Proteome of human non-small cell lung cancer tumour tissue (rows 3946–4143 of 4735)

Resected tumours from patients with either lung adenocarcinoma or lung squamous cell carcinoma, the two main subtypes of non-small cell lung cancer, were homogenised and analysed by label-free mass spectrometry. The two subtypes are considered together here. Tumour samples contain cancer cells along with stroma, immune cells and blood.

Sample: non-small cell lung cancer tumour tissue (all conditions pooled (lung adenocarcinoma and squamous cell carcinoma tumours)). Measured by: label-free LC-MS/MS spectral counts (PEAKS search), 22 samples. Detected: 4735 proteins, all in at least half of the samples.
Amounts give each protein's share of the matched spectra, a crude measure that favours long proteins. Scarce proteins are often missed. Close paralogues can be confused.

INTS4 (Integrator complex subunit 4): 27 ppm; LAGE3 (EKC/KEOPS complex subunit LAGE3): 27 ppm; BYSL (Bystin): 27 ppm; IPO11 (Importin-11): 27 ppm; MRPS17 (Small ribosomal subunit protein uS17m): 27 ppm; CD163L1 (Scavenger receptor cysteine-rich type 1 protein M160): 27 ppm; SPARCL1 (SPARC-like protein 1): 27 ppm; NTM (Neurotrimin): 27 ppm; CCDC134 (Coiled-coil domain-containing protein 134): 27 ppm; PWP1 (Periodic tryptophan protein 1 homolog): 27 ppm; EMC7 (Endoplasmic reticulum membrane protein complex subunit 7): 27 ppm; APOBEC3C (DNA dC->dU-editing enzyme APOBEC-3C): 27 ppm; DOP1B (Protein DOP1B): 27 ppm; RAB4B (Ras-related protein Rab-4B): 27 ppm; CNOT11 (CCR4-NOT transcription complex subunit 11): 27 ppm; INTS10 (Integrator complex subunit 10): 26 ppm; DHRSX (Polyprenol dehydrogenase): 26 ppm.
DEGS1 (Sphingolipid delta(4)-desaturase DES1): 26 ppm; NUB1 (NEDD8 ultimate buster 1): 26 ppm; MRPS11 (Small ribosomal subunit protein uS11m): 26 ppm; SELENOO (Protein adenylyltransferase SelO, mitochondrial): 26 ppm; EMG1 (Ribosomal RNA small subunit methyltransferase NEP1): 26 ppm; GCC1 (GRIP and coiled-coil domain-containing protein 1): 26 ppm; CD248 (Endosialin): 26 ppm; PF4 (Platelet factor 4): 26 ppm; RTF2 (Replication termination factor 2): 26 ppm; POLR2I (DNA-directed RNA polymerase II subunit RPB9): 26 ppm; RASA1 (Ras GTPase-activating protein 1): 26 ppm; TMEM126A (Transmembrane protein 126A): 26 ppm; LSM1 (U6 snRNA-associated Sm-like protein LSm1): 26 ppm; GRAMD4 (GRAM domain-containing protein 4): 26 ppm; SRSF6 (Serine/arginine-rich splicing factor 6): 26 ppm; NEDD1 (Protein NEDD1): 26 ppm; CCN5 (CCN family member 5): 26 ppm.
SLC7A5 (Large neutral amino acids transporter small subunit 1): 26 ppm; NDUFB3 (NADH dehydrogenase [ubiquinone] 1 beta subcomplex subunit 3): 26 ppm; DNAJA3 (DnaJ homolog subfamily A member 3, mitochondrial): 26 ppm; SMAD4 (Mothers against decapentaplegic homolog 4): 26 ppm; MT-ND1 (NADH-ubiquinone oxidoreductase chain 1): 26 ppm; AP2S1 (AP-2 complex subunit sigma): 26 ppm; HGH1 (Protein HGH1 homolog): 26 ppm; KIF1B/KIF1A (Kinesin-like protein KIF1B): 26 ppm; NDUFA6 (NADH dehydrogenase [ubiquinone] 1 alpha subcomplex subunit 6): 26 ppm; SLC39A14 (Metal cation symporter ZIP14): 26 ppm; NUBPL (Iron-sulfur cluster transfer protein NUBPL): 26 ppm; BRAT1 (Integrator complex assembly factor BRAT1): 26 ppm; PLXND1 (Plexin-D1): 26 ppm; VPS41 (Vacuolar protein sorting-associated protein 41 homolog): 26 ppm; PARS2 (Probable proline--tRNA ligase, mitochondrial): 26 ppm; APOM (Apolipoprotein M): 26 ppm; PHF3 (PHD finger protein 3): 26 ppm.
GDAP1 (Ganglioside-induced differentiation-associated protein 1): 26 ppm; MSR1 (Macrophage scavenger receptor types I and II): 26 ppm; MMGT1 (ER membrane protein complex subunit 5): 26 ppm; RBBP5 (Retinoblastoma-binding protein 5): 26 ppm; TYROBP (TYRO protein tyrosine kinase-binding protein): 26 ppm; ARFRP1 (ADP-ribosylation factor-related protein 1): 26 ppm; RPP30 (Ribonuclease P protein subunit p30): 26 ppm; RNASE3 (Eosinophil cationic protein): 26 ppm; PIN4 (Peptidyl-prolyl cis-trans isomerase NIMA-interacting 4): 26 ppm; PUM1/PUM2 (Pumilio homolog 1): 26 ppm; SPRYD4 (SPRY domain-containing protein 4): 25 ppm; LSG1 (Large subunit GTPase 1 homolog): 25 ppm; RNASEH2C (Ribonuclease H2 subunit C): 25 ppm; PSMG1 (Proteasome assembly chaperone 1): 25 ppm; MAP3K7 (Mitogen-activated protein kinase kinase kinase 7): 25 ppm; UBE3C (Ubiquitin-protein ligase E3C): 25 ppm; DPY19L1 (Protein C-mannosyl-transferase DPY19L1): 25 ppm.
NEDD4 (E3 ubiquitin-protein ligase NEDD4): 25 ppm; RNASE4 (Ribonuclease 4): 25 ppm; GAS7 (Growth arrest-specific protein 7): 25 ppm; AACS (Acetoacetyl-CoA synthetase): 25 ppm; FAF1 (FAS-associated factor 1): 25 ppm; SPNS1 (Protein spinster homolog 1): 25 ppm; ATG16L1 (Autophagy-related protein 16-1): 25 ppm; UEVLD (Ubiquitin-conjugating enzyme E2 variant 3): 25 ppm; PAXBP1 (PAX3- and PAX7-binding protein 1): 25 ppm; PAG1 (Phosphoprotein associated with glycosphingolipid-enriched microdomains 1): 25 ppm; ABCB6 (ATP-binding cassette sub-family B member 6): 25 ppm; SNX30 (Sorting nexin-30): 25 ppm; BTK (Tyrosine-protein kinase BTK): 25 ppm; SMNDC1 (Survival of motor neuron-related-splicing factor 30): 25 ppm; HLA-DPB1 (HLA class II histocompatibility antigen, DP beta 1 chain): 25 ppm; AKT2 (RAC-beta serine/threonine-protein kinase): 25 ppm; ABCB10 (ATP-binding cassette sub-family B member 10, mitochondrial): 25 ppm.
SLC39A11 (Zinc transporter ZIP11): 25 ppm; XPC (DNA repair protein complementing XP-C cells): 25 ppm; IRAK4 (Interleukin-1 receptor-associated kinase 4): 25 ppm; CD82 (CD82 antigen): 25 ppm; COMTD1 (Catechol O-methyltransferase domain-containing protein 1): 25 ppm; DPT (Dermatopontin): 25 ppm; FOCAD (Focadhesin): 25 ppm; EXOSC1 (Exosome complex component CSL4): 25 ppm; AAGAB (Alpha- and gamma-adaptin-binding protein p34): 25 ppm; SPRYD7 (SPRY domain-containing protein 7): 25 ppm; SERPINA5 (Plasma serine protease inhibitor): 25 ppm; BCAS3 (BCAS3 microtubule associated cell migration factor): 25 ppm; HSD11B1 (11-beta-hydroxysteroid dehydrogenase 1): 25 ppm; MS4A1 (B-lymphocyte antigen CD20): 25 ppm; DOHH (Deoxyhypusine hydroxylase): 25 ppm; DAGLB (Diacylglycerol lipase-beta): 25 ppm; CPSF4 (Cleavage and polyadenylation specificity factor subunit 4): 25 ppm.
ADSS1 (Adenylosuccinate synthetase isozyme 1): 25 ppm; TLR2 (Toll-like receptor 2): 25 ppm; ADAM9 (Disintegrin and metalloproteinase domain-containing protein 9): 25 ppm; IGKV1-27/IGKV1-8/IGKV1-9 (Immunoglobulin kappa variable 1-27): 25 ppm; RPP40 (Ribonuclease P protein subunit p40): 25 ppm; SORL1 (Sortilin-related receptor): 25 ppm; MRPL11 (Large ribosomal subunit protein uL11m): 25 ppm; MOB3A (MOB kinase activator 3A): 25 ppm; ERBIN (Erbin): 24 ppm; PCIF1 (mRNA (2'-O-methyladenosine-N(6)-)-methyltransferase): 24 ppm; H1-0 (Histone H1.0): 24 ppm; PLXNA1 (Plexin-A1): 24 ppm; WIPI2 (WD repeat domain phosphoinositide-interacting protein 2): 24 ppm; POTEF (POTE ankyrin domain family member F): 24 ppm; MPG (DNA-3-methyladenine glycosylase): 24 ppm; NFKBIE (NF-kappa-B inhibitor epsilon): 24 ppm; LGALS8 (Galectin-8): 24 ppm.
PPIP5K2 (Inositol hexakisphosphate and diphosphoinositol-pentakisphosphate kinase 2): 24 ppm; RXRA (Retinoic acid receptor RXR-alpha): 24 ppm; TMEM167A (Protein kish-A): 24 ppm; COQ3 (Ubiquinone biosynthesis O-methyltransferase, mitochondrial): 24 ppm; PTPN9 (Tyrosine-protein phosphatase non-receptor type 9): 24 ppm; NAA30 (N-alpha-acetyltransferase 30): 24 ppm; CHMP7 (Charged multivesicular body protein 7): 24 ppm; HDDC3 (Guanosine-3',5'-bis(diphosphate) 3'-pyrophosphohydrolase MESH1): 24 ppm; TMEM192 (Transmembrane protein 192): 24 ppm; LSM6 (U6 snRNA-associated Sm-like protein LSm6): 24 ppm; EBAG9 (Receptor-binding cancer antigen expressed on SiSo cells): 24 ppm; RABGEF1 (Rab5 GDP/GTP exchange factor): 24 ppm; SGTB (Small glutamine-rich tetratricopeptide repeat-containing protein beta): 24 ppm; RPL38 (Large ribosomal subunit protein eL38): 24 ppm; RRP9 (U3 small nucleolar RNA-interacting protein 2): 24 ppm; MAGED1 (Melanoma-associated antigen D1): 24 ppm; IGKV3D-11/IGKV3-11 (Immunoglobulin kappa variable 3D-11): 24 ppm.
IGSF8 (Immunoglobulin superfamily member 8): 24 ppm; GOSR2 (Golgi SNAP receptor complex member 2): 24 ppm; VPS37B (Vacuolar protein sorting-associated protein 37B): 24 ppm; HSP90AB4P (Putative heat shock protein HSP 90-beta 4): 24 ppm; POLR1D (DNA-directed RNA polymerases I and III subunit RPAC2): 24 ppm; PPP6R2 (Serine/threonine-protein phosphatase 6 regulatory subunit 2): 24 ppm; TRAPPC4 (Trafficking protein particle complex subunit 4): 23 ppm; SEC61B (Protein transport protein Sec61 subunit beta): 23 ppm; XRCC4 (DNA repair protein XRCC4): 23 ppm; PTPRK (Receptor-type tyrosine-protein phosphatase kappa): 23 ppm; MRPS28 (Small ribosomal subunit protein bS1m): 23 ppm; HDAC3 (Histone deacetylase 3): 23 ppm; RPL28 (Large ribosomal subunit protein eL28): 23 ppm; COX11 (Cytochrome c oxidase assembly protein COX11, mitochondrial): 23 ppm; USF1 (Upstream stimulatory factor 1): 23 ppm; PDXP (Chronophin): 23 ppm; HEATR1 (HEAT repeat-containing protein 1): 23 ppm.
TNFAIP8L2 (Tumor necrosis factor alpha-induced protein 8-like protein 2): 23 ppm; TIMP3 (Metalloproteinase inhibitor 3): 23 ppm; IGHV1-18 (Immunoglobulin heavy variable 1-18): 23 ppm; CCL18 (C-C motif chemokine 18): 23 ppm; RHOB (Rho-related GTP-binding protein RhoB): 23 ppm; INPP5K (Inositol polyphosphate 5-phosphatase K): 23 ppm; NKIRAS2 (NF-kappa-B inhibitor-interacting Ras-like protein 2): 23 ppm; NCBP2 (Nuclear cap-binding protein subunit 2): 23 ppm; GOLT1B (Vesicle transport protein GOT1B): 23 ppm; MDK (Midkine): 23 ppm; SLC35A2 (UDP-galactose translocator): 23 ppm; PPP3CB (Serine/threonine-protein phosphatase 2B catalytic subunit beta isoform): 23 ppm; MPZL1 (Myelin protein zero-like protein 1): 23 ppm; PON3 (Serum paraoxonase/lactonase 3): 23 ppm; POLR2G (DNA-directed RNA polymerase II subunit RPB7): 23 ppm; SH3D19 (SH3 domain-containing protein 19): 23 ppm; LAS1L (Ribosomal biogenesis protein LAS1L): 23 ppm.
ARHGEF18 (Rho guanine nucleotide exchange factor 18): 23 ppm; TEX10 (Testis-expressed protein 10): 23 ppm; MED24 (Mediator of RNA polymerase II transcription subunit 24): 23 ppm; USE1 (Vesicle transport protein USE1): 23 ppm; SUMO3/SUMO2/SUMO4 (Small ubiquitin-related modifier 3): 23 ppm; RPL36 (Large ribosomal subunit protein eL36): 23 ppm; EYA3 (Protein phosphatase EYA3): 23 ppm; MRPL17 (Large ribosomal subunit protein bL17m): 23 ppm; TMCO4 (Transmembrane and coiled-coil domain-containing protein 4): 23 ppm; ZMAT2 (Zinc finger matrin-type protein 2): 23 ppm; HDGFL3 (Hepatoma-derived growth factor-related protein 3): 23 ppm; CLN5 (Bis(monoacylglycero)phosphate synthase CLN5): 23 ppm; NDEL1/NDE1 (Nuclear distribution protein nudE-like 1): 23 ppm; MLYCD (Malonyl-CoA decarboxylase, mitochondrial): 23 ppm; XRCC1 (DNA repair protein XRCC1): 23 ppm; BICC1 (Protein bicaudal C homolog 1): 23 ppm; FETUB (Fetuin-B): 23 ppm.
SFRP4 (Secreted frizzled-related protein 4): 23 ppm; GGA2 (ADP-ribosylation factor-binding protein GGA2): 23 ppm; PLCB2 (1-phosphatidylinositol 4,5-bisphosphate phosphodiesterase beta-2): 22 ppm; SARDH (Sarcosine dehydrogenase, mitochondrial): 22 ppm; ATP6AP1 (V-type proton ATPase subunit S1): 22 ppm; FOSL2 (Fos-related antigen 2): 22 ppm; AHCTF1 (Protein ELYS): 22 ppm; MAN1A2 (Mannosyl-oligosaccharide 1,2-alpha-mannosidase IB): 22 ppm; GET4 (Golgi to ER traffic protein 4 homolog): 22 ppm; BLOC1S5 (Biogenesis of lysosome-related organelles complex 1 subunit 5): 22 ppm; PPP2CA (Serine/threonine-protein phosphatase 2A catalytic subunit alpha isoform): 22 ppm.